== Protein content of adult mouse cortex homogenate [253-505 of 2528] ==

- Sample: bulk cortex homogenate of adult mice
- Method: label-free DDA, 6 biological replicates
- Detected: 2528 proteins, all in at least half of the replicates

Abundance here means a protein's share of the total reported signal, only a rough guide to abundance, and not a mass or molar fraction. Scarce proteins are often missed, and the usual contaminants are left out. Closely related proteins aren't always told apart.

253. Glo1; 0.071%
254. Snap91; 0.071%
255. Nptn; 0.07%
256. Ncam1; 0.07%
257. Gap43; 0.069%
258. Fh; 0.069%
259. Cox7c; 0.068%
260. Gstm5; 0.067%
261. Scrn1; 0.067%
262. Rhog; 0.067%
263. Atp6v1h; 0.067%
264. Syngr1; 0.067%
265. Bcan; 0.067%
266. Ap2s1; 0.067%
267. Amph; 0.066%
268. Cyfip2; 0.066%
269. Slc17a7; 0.066%
270. Ptprz1; 0.066%
271. Sptbn1; 0.066%
272. Cdc42; 0.065%
273. Phyhip; 0.065%
274. Aldh5a1; 0.065%
275. Coro1a; 0.065%
276. Uqcrb; 0.065%
277. Qdpr; 0.065%
278. Actr3; 0.064%
279. Syngr3; 0.064%
280. Napb; 0.063%
281. Atp2b1; 0.063%
282. Eef1b; 0.062%
283. Sumo3/Sumo2; 0.062%
284. Stip1; 0.062%
285. Ndufs1; 0.062%
286. Sdha; 0.061%
287. Atp6v0a1; 0.061%
288. Capza2; 0.061%
289. Pdia3; 0.061%
290. Col22a1; 0.061%
291. Hnrnpk; 0.061%
292. Rnf213; 0.061%
293. Atp5mk; 0.061%
294. Hspa9; 0.06%
295. Npepps; 0.06%
296. Ppp1ca; 0.06%
297. Cotl1; 0.06%
298. Cd81; 0.059%
299. Ndufs6; 0.059%
300. Lasp1; 0.059%
301. Bin1; 0.059%
302. Rtn4; 0.059%
303. Ube2n; 0.059%
304. Dpysl5; 0.059%
305. Gls; 0.058%
306. H4c1; 0.058%
307. Phyhipl; 0.058%
308. Arpc3; 0.058%
309. Cltb; 0.057%
310. Csrp1; 0.057%
311. Psma7; 0.057%
312. Ap2a1; 0.057%
313. Gmfb; 0.057%
314. Ap2m1; 0.057%
315. Tpm1; 0.056%
316. Suclg1; 0.056%
317. Arpc2; 0.056%
318. Cyc1; 0.055%
319. Katnal2; 0.055%
320. Sfxn3; 0.055%
321. Eif5a; 0.055%
322. Septin3; 0.055%
323. Dpysl3; 0.055%
324. Atp6v1d; 0.055%
325. Ndufa8; 0.054%
326. Omp; 0.054%, found in 3 of 6
327. Rplp2; 0.054%
328. Hnrnph1; 0.053%
329. H1-3; 0.053%
330. Tufm; 0.053%
331. Nme1; 0.053%
332. Cap1; 0.053%
333. Hmgb1; 0.053%
334. Cisd1; 0.052%
335. Skp1; 0.052%
336. Rtn3; 0.052%
337. Dlst; 0.052%
338. Dbn1; 0.051%
339. Hspa4; 0.051%
340. Hnrnpa1; 0.051%
341. Sirpa; 0.05%
342. Mog; 0.05%
343. Prdx3; 0.05%
344. Ntm; 0.05%
345. Aldh2; 0.05%
346. Ndufs4; 0.05%
347. Vcan; 0.05%
348. Impa1; 0.05%
349. Atp2a2; 0.05%
350. Rab3c; 0.049%
351. Ogdh; 0.049%
352. Samd9l; 0.049%
353. Eef1d; 0.049%
354. Pfkp; 0.049%
355. Eef2; 0.048%
356. Hspa5; 0.048%
357. Capzb; 0.048%
358. Ctsb; 0.048%
359. Hnrnpd; 0.048%
360. Nfasc; 0.048%
361. Pdxk; 0.048%
362. Dnajc5; 0.048%
363. Rab1a; 0.048%
364. Nutf2; 0.048%
365. Prrt2; 0.047%
366. Rpsa; 0.047%
367. Ppa1; 0.047%
368. Atp5mg; 0.047%
369. Rab5c; 0.047%
370. Psma5; 0.047%
371. Cox6a1; 0.047%
372. Tceal3; 0.047%
373. Set; 0.047%
374. Ndufb4; 0.046%
375. Myo5a; 0.046%
376. Otub1; 0.046%
377. Psd3; 0.046%
378. Crip2; 0.046%
379. Flot1; 0.046%
380. Lsamp; 0.046%
381. Rpl23a; 0.045%
382. Esd; 0.045%
383. Nedd8; 0.045%
384. Rps20; 0.045%
385. Slc12a5; 0.045%
386. Eif4h; 0.045%
387. Ahcyl1; 0.045%
388. Opcml; 0.045%
389. Hprt1; 0.045%
390. Slc25a12; 0.044%
391. Actr2; 0.044%
392. Add1; 0.044%
393. Actn1; 0.044%
394. Sv2a; 0.044%
395. Ncdn; 0.044%
396. Negr1; 0.044%
397. Efhd2; 0.044%
398. Calb1; 0.044%
399. Pak1; 0.044%
400. Akap5; 0.043%
401. Lancl1; 0.043%
402. Vapa; 0.043%
403. Usp5; 0.043%
404. Hba; 0.043%
405. Rtn1; 0.042%
406. Aldh6a1; 0.042%
407. Gnai1; 0.042%
408. Epb41l3; 0.042%
409. Septin8; 0.042%
410. Actr1a; 0.042%
411. Ndufa5; 0.042%
412. Atp6v1f; 0.042%
413. Uqcrq; 0.042%
414. Slc25a22; 0.042%
415. Acot13; 0.041%
416. Eef1g; 0.041%
417. Rab2a; 0.041%
418. Akr1a1; 0.041%
419. Canx; 0.041%
420. Camkv; 0.041%
421. Rhoa/Rhoc; 0.041%
422. Akr1b1; 0.041%
423. Sptbn2; 0.041%
424. Asrgl1; 0.041%
425. Sdhb; 0.04%
426. Mal2; 0.04%
427. Cnrip1; 0.04%
428. Arpc5l; 0.04%
429. Ctsd; 0.04%
430. Ly6h; 0.04%
431. Ndufv2; 0.039%
432. Napg; 0.039%
433. Srr; 0.039%
434. Ncan; 0.039%
435. Rida; 0.039%
436. Atp6v1c1; 0.039%
437. Psat1; 0.039%
438. Ptk2b; 0.039%
439. Dpysl4; 0.039%
440. Ndufb3; 0.039%
441. Pdxp; 0.039%
442. Hdhd2; 0.038%
443. Ndufa10; 0.038%
444. Rbbp9; 0.038%
445. Gnai2; 0.038%
446. Hbbt1; 0.038%
447. Atox1; 0.038%
448. Hdgfl3; 0.038%
449. Rap1b; 0.038%
450. Homer1; 0.038%
451. Actr1b; 0.038%
452. Pafah1b1; 0.038%
453. Prps1; 0.038%
454. Phb2; 0.038%
455. Omg; 0.037%
456. Prkacb; 0.037%
457. Slc6a1; 0.037%
458. Naca; 0.037%
459. Pgm1; 0.037%
460. Cst3; 0.037%
461. Ccdc30; 0.037%, found in 4 of 6
462. Echs1; 0.036%
463. Nipsnap1; 0.036%
464. Map1b; 0.036%
465. Cplx1; 0.036%
466. Etfb; 0.036%
467. Rab7a; 0.036%
468. Cyrib; 0.036%
469. Eif4a2; 0.036%
470. Erc2; 0.036%
471. Psmb6; 0.036%
472. Ddt; 0.036%
473. Glod4; 0.036%
474. Etfa; 0.036%
475. Fasn; 0.036%
476. Palm; 0.036%
477. Ncald; 0.036%
478. Mapre2; 0.035%
479. Ndufs3; 0.035%
480. Fkbp2; 0.035%
481. Anp32a; 0.035%
482. Ndufv1; 0.035%
483. Ranbp1; 0.035%
484. Ndufc2; 0.035%
485. Ndufb11; 0.035%
486. Rpl7a; 0.035%
487. Dlg4; 0.035%
488. Rab11b/Rab11a; 0.035%
489. Gng3; 0.035%
490. Ube2v1; 0.035%
491. Cd47; 0.035%
492. Ddx1; 0.035%
493. Alb; 0.034%
494. Rplp0; 0.034%
495. Psma1; 0.034%
496. Cct2; 0.034%
497. Ptges3; 0.034%
498. Vps35; 0.034%
499. Gpd2; 0.034%
500. Gpd1l; 0.034%
501. St13; 0.034%
502. Hsph1; 0.034%
503. Rps2; 0.034%
504. Myl6; 0.033%
505. Ank2; 0.033%